## SLC16A7 Monocarboxylate transporter 2 in Sus scrofa [ENSSSCP00000000485]

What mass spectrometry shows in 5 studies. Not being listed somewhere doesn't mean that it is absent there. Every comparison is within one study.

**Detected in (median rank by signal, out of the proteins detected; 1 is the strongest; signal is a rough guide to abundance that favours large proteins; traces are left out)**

* right ventricle | rank 1800 of 5000 (1 study)
* left ventricle | rank 2000 of 5000 (1 study)
* right atrium | rank 2700 of 5200 (1 study)
* pancreas | rank 3200 of 6900 (1 study)
* left atrium | rank 2800 of 5200 (1 study)
* lung | rank 4100 of 6100 (1 study)

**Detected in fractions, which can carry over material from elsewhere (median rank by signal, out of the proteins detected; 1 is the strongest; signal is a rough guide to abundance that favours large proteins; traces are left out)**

* gastric parietal cells, stimulation-associated vesicles | rank 320 of 2400 (1 study)
* gastric parietal cells, tubulovesicles | rank 370 of 2400 (1 study)

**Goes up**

* 240 days vs 60 days of age, in backfat of Ningxiang barrow pigs: 1.5x (n=3)

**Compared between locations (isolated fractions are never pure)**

* right atrium vs right ventricle, in heart tissue biopsies of pigs: 2.5x lower (n=3)